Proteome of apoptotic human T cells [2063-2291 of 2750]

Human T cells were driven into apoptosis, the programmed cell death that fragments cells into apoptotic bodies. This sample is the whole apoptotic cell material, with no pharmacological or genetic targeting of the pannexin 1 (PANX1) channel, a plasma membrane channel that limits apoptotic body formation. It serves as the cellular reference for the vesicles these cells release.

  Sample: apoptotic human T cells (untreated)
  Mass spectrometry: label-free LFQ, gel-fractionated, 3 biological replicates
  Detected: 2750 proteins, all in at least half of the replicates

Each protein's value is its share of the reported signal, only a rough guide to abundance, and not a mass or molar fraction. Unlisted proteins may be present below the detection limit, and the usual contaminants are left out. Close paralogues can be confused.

rank	gene	accession	protein	share (ppm)	seen in
2063	HGS	O14964	Hepatocyte growth factor-regulated tyrosine kinase substrate	44	3/3
2064	NDUFS7	O75251	NADH dehydrogenase [ubiquinone] iron-sulfur protein 7, mitochondrial	44	3/3
2065	SEC61G	P60059	Protein transport protein Sec61 subunit gamma	44	3/3
2066	TBC1D15	Q8TC07	TBC1 domain family member 15	43	3/3
2067	MYD88	Q99836	Myeloid differentiation primary response protein MyD88	43	3/3
2068	FBXO22	Q8NEZ5	F-box only protein 22	43	3/3
2069	KIFBP	Q96EK5	KIF-binding protein	43	3/3
2070	GIMAP1	Q8WWP7	GTPase IMAP family member 1	43	3/3
2071	SUCLG2	Q96I99	Succinate--CoA ligase [GDP-forming] subunit beta, mitochondrial	43	3/3
2072	GNPAT	O15228	Dihydroxyacetone phosphate acyltransferase	43	3/3
2073	FUNDC2	Q9BWH2	FUN14 domain-containing protein 2	43	2/3
2074	LACTB2	Q53H82	Endoribonuclease LACTB2	43	3/3
2075	GIPC1	O14908	PDZ domain-containing protein GIPC1	43	3/3
2076	YBX3	P16989	Y-box-binding protein 3	43	3/3
2077	ZFPL1	O95159	Zinc finger protein-like 1	43	3/3
2078	WASHC4	Q2M389	WASH complex subunit 4	43	3/3
2079	AP1M1	Q9BXS5	AP-1 complex subunit mu-1	43	3/3
2080	COMMD1	Q8N668	COMM domain-containing protein 1	43	3/3
2081	EPB41	P11171	Protein 4.1	43	3/3
2082	ISOC2	Q96AB3	Isochorismatase domain-containing protein 2	42	3/3
2083	CLPTM1	O96005	Putative lipid scramblase CLPTM1	42	3/3
2084	NLE1	Q9NVX2	Notchless protein homolog 1	42	3/3
2085	SLC25A12	O75746	Electrogenic aspartate/glutamate antiporter SLC25A12, mitochondrial	42	3/3
2086	THEMIS	Q8N1K5	Protein THEMIS	42	3/3
2087	SEC23IP	Q9Y6Y8	SEC23-interacting protein	42	3/3
2088	FDXR	P22570	NADPH:adrenodoxin oxidoreductase, mitochondrial	42	3/3
2089	ATP6V1H	Q9UI12	V-type proton ATPase subunit H	42	3/3
2090	NR2C2AP	Q86WQ0	Nuclear receptor 2C2-associated protein	42	3/3
2091	NCSTN	Q92542	Nicastrin	42	3/3
2092	GPD1L	Q8N335	Glycerol-3-phosphate dehydrogenase 1-like protein	42	3/3
2093	VKORC1	Q9BQB6	Vitamin K epoxide reductase complex subunit 1	42	3/3
2094	COMMD9	Q9P000	COMM domain-containing protein 9	42	3/3
2095	SF3B4	Q15427	Splicing factor 3B subunit 4	42	3/3
2096	RTCA	O00442	RNA 3'-terminal phosphate cyclase	42	3/3
2097	NUP133	Q8WUM0	Nuclear pore complex protein Nup133	42	3/3
2098	COMMD8	Q9NX08	COMM domain-containing protein 8	42	2/3
2099	RELA	Q04206	Transcription factor p65	42	3/3
2100	UBE2J1	Q9Y385	Ubiquitin-conjugating enzyme E2 J1	42	3/3
2101	NLN	Q9BYT8	Neurolysin, mitochondrial	42	3/3
2102	GAA	P10253	Lysosomal alpha-glucosidase	42	3/3
2103	KIF11	P52732	Kinesin-like protein KIF11	42	3/3
2104	THEM6	Q8WUY1	Protein THEM6	42	3/3
2105	HEXA	P06865	Beta-hexosaminidase subunit alpha	42	3/3
2106	SEH1L	Q96EE3	Nucleoporin SEH1	41	3/3
2107	PUS7	Q96PZ0	Pseudouridylate synthase 7 homolog	41	3/3
2108	GYS1	P13807	Glycogen [starch] synthase, muscle	41	3/3
2109	NDUFA3	O95167	NADH dehydrogenase [ubiquinone] 1 alpha subcomplex subunit 3	41	2/3
2110	CRYBG1	Q9Y4K1	Beta/gamma crystallin domain-containing protein 1	41	3/3
2111	CDIPT	O14735	CDP-diacylglycerol--inositol 3-phosphatidyltransferase	41	3/3
2112	PAK1	Q13153	Serine/threonine-protein kinase PAK 1	41	3/3
2113	PDLIM5	Q96HC4	PDZ and LIM domain protein 5	41	3/3
2114	MTOR	P42345	Serine/threonine-protein kinase mTOR	41	3/3
2115	ANKRD28	O15084	Serine/threonine-protein phosphatase 6 regulatory ankyrin repeat subunit A	41	3/3
2116	TBRG4	Q969Z0	FAST kinase domain-containing protein 4	41	3/3
2117	CCNH	P51946	Cyclin-H	41	3/3
2118	HACD3	Q9P035	Very-long-chain (3R)-3-hydroxyacyl-CoA dehydratase 3	41	3/3
2119	IGBP1	P78318	Immunoglobulin-binding protein 1	41	3/3
2120	NUBP2	Q9Y5Y2	Cytosolic Fe-S cluster assembly factor NUBP2	41	2/3
2121	CHD1L	Q86WJ1	Chromodomain-helicase-DNA-binding protein 1-like	41	3/3
2122	C9orf78	Q9NZ63	Splicing factor C9orf78	41	2/3
2123	CPSF6	Q16630	Cleavage and polyadenylation specificity factor subunit 6	40	3/3
2124	CHMP5	Q9NZZ3	Charged multivesicular body protein 5	40	2/3
2125	RRAS2	P62070	Ras-related protein R-Ras2	40	2/3
2126	RBM4/RBM4B	Q9BWF3	RNA-binding protein 4	40	3/3
2127	CYB5R1	Q9UHQ9	NADH-cytochrome b5 reductase 1	40	3/3
2128	TPP1	O14773	Tripeptidyl-peptidase 1	40	3/3
2129	WDR26	Q9H7D7	WD repeat-containing protein 26	40	3/3
2130	PYCR1	P32322	Pyrroline-5-carboxylate reductase 1, mitochondrial	40	2/3
2131	TMA7	Q9Y2S6	Translation machinery-associated protein 7	40	2/3
2132	DOHH	Q9BU89	Deoxyhypusine hydroxylase	40	3/3
2133	SUPV3L1	Q8IYB8	ATP-dependent RNA helicase SUPV3L1, mitochondrial	40	3/3
2134	POLR1C	O15160	DNA-directed RNA polymerases I and III subunit RPAC1	40	3/3
2135	SV2A	Q7L0J3	Synaptic vesicle glycoprotein 2A	40	3/3
2136	NDUFB8	O95169	NADH dehydrogenase [ubiquinone] 1 beta subcomplex subunit 8, mitochondrial	40	3/3
2137	OSBPL9	Q96SU4	Oxysterol-binding protein-related protein 9	40	3/3
2138	GIMAP4	Q9NUV9	GTPase IMAP family member 4	40	3/3
2139	SFT2D3	Q587I9	Vesicle transport protein SFT2C	40	3/3
2140	NDUFA9	Q16795	NADH dehydrogenase [ubiquinone] 1 alpha subcomplex subunit 9, mitochondrial	40	3/3
2141	MCUR1	Q96AQ8	Mitochondrial calcium uniporter regulator 1	40	2/3
2142	HM13	Q8TCT9	Signal peptide peptidase	39	3/3
2143	ATP2A3	Q93084	Sarcoplasmic/endoplasmic reticulum calcium ATPase 3	39	3/3
2144	DECR1	Q16698	2,4-dienoyl-CoA reductase [(3E)-enoyl-CoA-producing], mitochondrial	39	3/3
2145	PEX19	P40855	Peroxisomal biogenesis factor 19	39	3/3
2146	DCAF7	P61962	DDB1- and CUL4-associated factor 7	39	3/3
2147	NCK1	P16333	SH2/SH3 adapter protein NCK1	39	3/3
2148	FAM3C	Q92520	Protein FAM3C	39	2/3
2149	DEK	P35659	Protein DEK	39	3/3
2150	TMEM230	Q96A57	Transmembrane protein 230	39	2/3
2151	HSDL1	Q3SXM5	Inactive hydroxysteroid dehydrogenase-like protein 1	39	3/3
2152	GAS2	O43903	Growth arrest-specific protein 2	39	3/3
2153	NPTN	Q9Y639	Neuroplastin	39	3/3
2154	NFYC	Q13952	Nuclear transcription factor Y subunit gamma	39	3/3
2155	SCPEP1	Q9HB40	Retinoid-inducible serine carboxypeptidase	39	3/3
2156	PLRG1	O43660	Pleiotropic regulator 1	39	3/3
2157	PPP3CA	Q08209	Protein phosphatase 3 catalytic subunit alpha	39	3/3
2158	UNC119B	A6NIH7	Protein unc-119 homolog B	39	2/3
2159	GCC2	Q8IWJ2	GRIP and coiled-coil domain-containing protein 2	38	3/3
2160	RBM14	Q96PK6	RNA-binding protein 14	38	2/3
2161	GOLGB1	Q14789	Golgin subfamily B member 1	38	3/3
2162	RAB22A	Q9UL26	Ras-related protein Rab-22A	38	3/3
2163	ZC3HAV1	Q7Z2W4	Zinc finger CCCH-type antiviral protein 1	38	3/3
2164	NBAS	A2RRP1	NBAS subunit of NRZ tethering complex	38	3/3
2165	BCAP29	Q9UHQ4	B-cell receptor-associated protein 29	38	3/3
2166	MTHFS	P49914	5-formyltetrahydrofolate cyclo-ligase	38	2/3
2167	TWF1	Q12792	Twinfilin-1	38	3/3
2168	LUC7L3	O95232	Luc7-like protein 3	38	3/3
2169	MAPKAPK3	Q16644	MAP kinase-activated protein kinase 3	38	3/3
2170	TRIR	Q9BQ61	Telomerase RNA component interacting RNase	38	3/3
2171	POLD2	P49005	DNA polymerase delta subunit 2	38	3/3
2172	SDF2	Q99470	Stromal cell-derived factor 2	38	2/3
2173	ITGB2	P05107	Integrin beta-2	38	3/3
2174	OPA1	O60313	Dynamin-like GTPase OPA1, mitochondrial	38	3/3
2175	USP9X	Q93008	Ubiquitin carboxyl-terminal hydrolase 9X	38	3/3
2176	DCAKD	Q8WVC6	Dephospho-CoA kinase domain-containing protein	37	3/3
2177	ASF1B	Q9NVP2	Histone chaperone ASF1B	37	2/3
2178	ITGAL	P20701	Integrin alpha-L	37	2/3
2179	AP2A2	O94973	AP-2 complex subunit alpha-2	37	3/3
2180	MRPS23	Q9Y3D9	Small ribosomal subunit protein mS23	37	2/3
2181	IPO11	Q9UI26	Importin-11	37	3/3
2182	MRPS9	P82933	Small ribosomal subunit protein uS9m	37	2/3
2183	CHMP4A	Q9BY43	Charged multivesicular body protein 4a	37	2/3
2184	TRAPPC5	Q8IUR0	Trafficking protein particle complex subunit 5	37	3/3
2185	RCN2	Q14257	Reticulocalbin-2	37	3/3
2186	NAT14	Q8WUY8	Probable N-acetyltransferase 14	37	3/3
2187	ABRAXAS2	Q15018	BRISC complex subunit Abraxas 2	37	3/3
2188	EXOSC5	Q9NQT4	Exosome complex component RRP46	37	3/3
2189	UGDH	O60701	UDP-glucose 6-dehydrogenase	37	3/3
2190	GYG1	P46976	Glycogenin-1	37	3/3
2191	WTAP	Q15007	Pre-mRNA-splicing regulator WTAP	37	3/3
2192	IRF3	Q14653	Interferon regulatory factor 3	37	3/3
2193	MOB4	Q9Y3A3	MOB-like protein phocein	37	2/3
2194	PPCS	Q9HAB8	Phosphopantothenate--cysteine ligase	37	2/3
2195	CD2AP	Q9Y5K6	CD2-associated protein	37	3/3
2196	NDUFAF4	Q9P032	NADH dehydrogenase [ubiquinone] 1 alpha subcomplex assembly factor 4	37	2/3
2197	PPP1R2/PPP1R2B	P41236	Protein phosphatase inhibitor 2	37	3/3
2198	BLOC1S1	P78537	Biogenesis of lysosome-related organelles complex 1 subunit 1	37	3/3
2199	PARN	O95453	Poly(A)-specific ribonuclease PARN	37	3/3
2200	ARMC6	Q6NXE6	Armadillo repeat-containing protein 6	37	3/3
2201	METTL26	Q96S19	Methyltransferase-like 26	37	3/3
2202	ATXN3	P54252	Ataxin-3	37	3/3
2203	ATP6V1F	Q16864	V-type proton ATPase subunit F	37	2/3
2204	INTS13	Q9NVM9	Integrator complex subunit 13	37	3/3
2205	STK38L	Q9Y2H1	Serine/threonine-protein kinase 38-like	37	2/3
2206	SLC25A4	P12235	ADP/ATP translocase 1	37	3/3
2207	EIF2B5	Q13144	Translation initiation factor eIF2B subunit epsilon	36	3/3
2208	EMC3	Q9P0I2	ER membrane protein complex subunit 3	36	3/3
2209	CNPY3	Q9BT09	Protein canopy homolog 3	36	3/3
2210	RBM15	Q96T37	RNA-binding protein 15	36	3/3
2211	RMDN1	Q96DB5	Regulator of microtubule dynamics protein 1	36	2/3
2212	CUL4A	Q13619	Cullin-4A	36	3/3
2213	TUSC2	O75896	Tumor suppressor candidate 2	36	3/3
2214	GNA13	Q14344	Guanine nucleotide-binding protein subunit alpha-13	36	3/3
2215	NISCH	Q9Y2I1	Nischarin	36	3/3
2216	DBR1	Q9UK59	Lariat debranching enzyme	36	3/3
2217	RTF1	Q92541	RNA polymerase-associated protein RTF1 homolog	36	3/3
2218	CERS2	Q96G23	Ceramide synthase 2	36	2/3
2219	C11orf54	Q9H0W9	Ester hydrolase C11orf54	36	3/3
2220	CLIP1	P30622	CAP-Gly domain-containing linker protein 1	36	3/3
2221	CGN	Q9P2M7	Cingulin	36	3/3
2222	COMMD5	Q9GZQ3	COMM domain-containing protein 5	36	2/3
2223	MRPS12	O15235	Small ribosomal subunit protein uS12m	36	2/3
2224	GNS	P15586	N-acetylglucosamine-6-sulfatase	36	3/3
2225	SART1	O43290	U4/U6.U5 tri-snRNP-associated protein 1	36	3/3
2226	DCUN1D1	Q96GG9	DCN1-like protein 1	35	2/3
2227	TMUB1	Q9BVT8	Transmembrane and ubiquitin-like domain-containing protein 1	35	3/3
2228	POR	P16435	NADPH--cytochrome P450 reductase	35	3/3
2229	CYBC1	Q9BQA9	Cytochrome b-245 chaperone 1	35	2/3
2230	AAMDC	Q9H7C9	Mth938 domain-containing protein	35	3/3
2231	AP3D1	O14617	AP-3 complex subunit delta-1	35	3/3
2232	MMS19	Q96T76	MMS19 nucleotide excision repair protein homolog	35	3/3
2233	FTL	P02792	Ferritin light chain	35	2/3
2234	RGS10	O43665	Regulator of G-protein signaling 10	35	3/3
2235	RAB4B	P61018	Ras-related protein Rab-4B	35	3/3
2236	ACIN1	Q9UKV3	Apoptotic chromatin condensation inducer in the nucleus	35	3/3
2237	ZC3H14	Q6PJT7	Zinc finger CCCH domain-containing protein 14	35	3/3
2238	BCLAF1	Q9NYF8	Bcl-2-associated transcription factor 1	35	2/3
2239	BABAM1	Q9NWV8	BRISC and BRCA1-A complex member 1	35	2/3
2240	RAB24	Q969Q5	Ras-related protein Rab-24	35	3/3
2241	HDLBP	Q00341	Vigilin	35	3/3
2242	CXCR4	P61073	C-X-C chemokine receptor type 4	35	2/3
2243	LARS2	Q15031	Leucine--tRNA ligase, mitochondrial	35	3/3
2244	CASP7	P55210	Caspase-7	34	2/3
2245	OIP5	O43482	Protein Mis18-beta	34	3/3
2246	PRKAA1	Q13131	5'-AMP-activated protein kinase catalytic subunit alpha-1	34	3/3
2247	STIM1	Q13586	Stromal interaction molecule 1	34	3/3
2248	GOLPH3	Q9H4A6	Golgi phosphoprotein 3	34	2/3
2249	ANAPC7	Q9UJX3	Anaphase-promoting complex subunit 7	34	3/3
2250	DYNC1LI1	Q9Y6G9	Cytoplasmic dynein 1 light intermediate chain 1	34	3/3
2251	RRP1	P56182	Ribosomal RNA processing protein 1 homolog A	34	3/3
2252	YME1L1	Q96TA2	ATP-dependent zinc metalloprotease YME1L1	34	3/3
2253	UBR5	O95071	E3 ubiquitin-protein ligase UBR5	34	3/3
2254	PARVG	Q9HBI0	Gamma-parvin	34	3/3
2255	DCTN5	Q9BTE1	Dynactin subunit 5	34	2/3
2256	ZC3H11A	O75152	Zinc finger CCCH domain-containing protein 11A	34	3/3
2257	HMG20A	Q9NP66	High mobility group protein 20A	34	2/3
2258	SH3GLB2	Q9NR46	Endophilin-B2	34	3/3
2259	ORC6	Q9Y5N6	Origin recognition complex subunit 6	34	2/3
2260	TUBB4A	P04350	Tubulin beta-4A chain	34	2/3
2261	VAV1	P15498	Proto-oncogene vav	34	3/3
2262	NANP	Q8TBE9	N-acylneuraminate-9-phosphatase	34	2/3
2263	HPCAL1/HPCA/NCALD	P37235	Hippocalcin-like protein 1	33	3/3
2264	MRTO4	Q9UKD2	mRNA turnover protein 4 homolog	33	3/3
2265	RBM17	Q96I25	Splicing factor 45	33	3/3
2266	MAIP1	Q8WWC4	m-AAA protease-interacting protein 1, mitochondrial	33	2/3
2267	PUDP	Q08623	Pseudouridine-5'-phosphatase	33	3/3
2268	TAB1	Q15750	TGF-beta-activated kinase 1 and MAP3K7-binding protein 1	33	3/3
2269	MT-ND4	P03905	NADH-ubiquinone oxidoreductase chain 4	33	3/3
2270	IFT27	Q9BW83	Intraflagellar transport protein 27 homolog	33	2/3
2271	CBX5	P45973	Chromobox protein homolog 5	33	3/3
2272	VPS36	Q86VN1	Vacuolar protein-sorting-associated protein 36	33	3/3
2273	PPP4R3A	Q6IN85	Serine/threonine-protein phosphatase 4 regulatory subunit 3A	33	3/3
2274	PPP6R1	Q9UPN7	Serine/threonine-protein phosphatase 6 regulatory subunit 1	33	3/3
2275	FAM114A2	Q9NRY5	Protein FAM114A2	33	2/3
2276	EXOC4	Q96A65	Exocyst complex component 4	33	3/3
2277	MOV10	Q9HCE1	Helicase MOV-10	33	3/3
2278	RABGGTA	Q92696	Geranylgeranyl transferase type-2 subunit alpha	33	3/3
2279	GSK3A	P49840	Glycogen synthase kinase-3 alpha	33	3/3
2280	CHCHD4	Q8N4Q1	Mitochondrial intermembrane space import and assembly protein 40	33	2/3
2281	STXBP1	P61764	Syntaxin-binding protein 1	33	3/3
2282	COPG2	Q9UBF2	Coatomer subunit gamma-2	33	3/3
2283	PC	P11498	Pyruvate carboxylase, mitochondrial	33	3/3
2284	SMAP2	Q8WU79	Stromal membrane-associated protein 2	33	3/3
2285	SIGMAR1	Q99720	Sigma non-opioid intracellular receptor 1	33	2/3
2286	FNTA	P49354	Protein farnesyltransferase/geranylgeranyltransferase type-1 subunit alpha	33	3/3
2287	SORT1	Q99523	Sortilin	33	3/3
2288	TPMT	P51580	Thiopurine S-methyltransferase	32	2/3
2289	KIF2C	Q99661	Kinesin-like protein KIF2C	32	3/3
2290	PPIL4	Q8WUA2	Peptidyl-prolyl cis-trans isomerase-like 4	32	3/3
2291	CPVL	Q9H3G5	Probable serine carboxypeptidase CPVL	32	3/3